Title: Co-chaperone DjlA N-terminal domain-containing protein (SCO7481) in Streptomyces coelicolor

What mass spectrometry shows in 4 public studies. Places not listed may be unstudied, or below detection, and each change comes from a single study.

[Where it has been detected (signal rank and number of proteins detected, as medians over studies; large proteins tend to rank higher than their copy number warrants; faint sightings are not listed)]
- cultured cells | #650 of 1900 (4 studies, 300 to 1400)

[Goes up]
- mycelium of Streptomyces coelicolor M1152 from batch fermentations; 65 h vs 33 h after inoculation (after vs before phosphate depletion): 1.6-fold (n=3)
- Streptomyces coelicolor A3(2) scbA deletion strains grown on solid 79NG medium; atrA overexpression vs empty vector, both in scbA deletion strain, 27 h: 1.7-fold (n=3)

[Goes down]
- Streptomyces coelicolor colonies grown on SFM agar; strain 2H1A vs wild type: 4-fold (n=3)
- Streptomyces coelicolor colonies grown on SFM agar; strain 2H1I vs wild type: quantified only in Wild type (n=3)
- Streptomyces coelicolor colonies grown on SFM agar; strain 9H1B vs wild type: quantified only in Wild type (n=3)